## Arabidopsis thaliana At5g22810 (GDSL esterase/lipase At5g22810) [Q9FFC6]

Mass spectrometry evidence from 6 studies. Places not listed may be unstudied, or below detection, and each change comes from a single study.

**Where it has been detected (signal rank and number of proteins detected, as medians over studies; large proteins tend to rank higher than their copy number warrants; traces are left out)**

dry seed | #340 of 2800 (1 study)
seed | #690 of 1400 (3 studies, 470 to 900)

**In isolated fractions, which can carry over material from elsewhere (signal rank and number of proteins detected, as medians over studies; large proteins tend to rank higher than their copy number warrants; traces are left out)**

seed, polysomes | #1100 of 6400 (1 study)
seed, monosomes | #1200 of 6300 (1 study)

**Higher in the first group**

seeds of Arabidopsis thaliana accession Cvi-0 vs seeds of Arabidopsis thaliana accession Col-0; Cvi-0 vs Col-0, imbibed seeds, monosomal fraction: 3.1x (n=3)
8-day-old dark-grown seedlings of Arabidopsis thaliana; lon1-1 mutant vs wild type Col-0: 4.5x (n=3)

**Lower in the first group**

seeds of Arabidopsis thaliana Col-0; 48 h vs 26 h after imbibition: 3.1x (n=3)